## Cer 20:1;O2/18:0

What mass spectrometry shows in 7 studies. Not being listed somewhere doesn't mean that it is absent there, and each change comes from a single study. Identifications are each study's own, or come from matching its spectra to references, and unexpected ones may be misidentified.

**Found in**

  brain (Mus musculus) — 2 studies
  basal ganglia (Mus musculus) — 2 studies
  cerebellum (Mus musculus) — 2 studies
  cerebral cortex (Mus musculus) — 2 studies
  hippocampus (Mus musculus) — 2 studies
  hypothalamus (Mus musculus) — 2 studies
  medulla (Mus musculus) — 2 studies
  midbrain (Mus musculus) — 2 studies
  olfactory bulb (Mus musculus) — 2 studies
  pons (Mus musculus) — 2 studies
  thalamus (Mus musculus) — 2 studies
  dorsolateral prefrontal cortex (Homo sapiens) — 1 study
  feces (Mus musculus) — 1 study
  heart (Mus musculus) — 1 study
  blood plasma (Mus musculus) — 1 study
  CD8+ T cells (Mus musculus) — 1 study
  liver (Mus musculus) — 1 study

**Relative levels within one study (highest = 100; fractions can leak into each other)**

  Mus musculus: cerebral cortex 100, thalamus 100, hypothalamus 99, midbrain 96, down to olfactory bulb 49

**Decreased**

  ethanol binge (5 g/kg, 9 h) vs saline, fat-1 mice on a high-fat diet, in liver of female fat-1 transgenic mice fed a high-fat diet: 1.6x (n=7)

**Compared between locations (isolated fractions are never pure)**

  cerebellum vs cerebral cortex, in brain regions of 92-week-old wild-type C57BL/6N mice: 1.8x lower (n=16)
  olfactory bulb vs cerebral cortex, in brain regions of 92-week-old wild-type C57BL/6N mice: 2.1x lower (n=15)